Os01g0799900, Os01g0799900 protein in Oryza sativa [Q8LJ88]

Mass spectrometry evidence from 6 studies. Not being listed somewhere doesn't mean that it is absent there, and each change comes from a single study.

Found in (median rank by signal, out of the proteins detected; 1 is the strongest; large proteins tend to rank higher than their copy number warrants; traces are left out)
shoot (Oryza sativa with Rhizoctonia solani): #1100 of 4300 (1 study)
shoot: #1200 of 4300 (1 study)
seedling: #1500 of 4200 (1 study)
leaf: #2300 of 7700 (4 studies, 1300 to 5800)
seed: #2500 of 6000 (1 study)

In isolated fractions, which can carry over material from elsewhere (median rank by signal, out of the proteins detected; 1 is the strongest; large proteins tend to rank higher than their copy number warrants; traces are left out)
shoot, extracellular vesicles: #830 of 3900 (1 study)
shoot, extracellular vesicles (Oryza sativa with Rhizoctonia solani): #850 of 3300 (1 study)

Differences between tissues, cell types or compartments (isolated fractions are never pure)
Oryza sativa | seed vs leaf | 2.3× lower (n=3)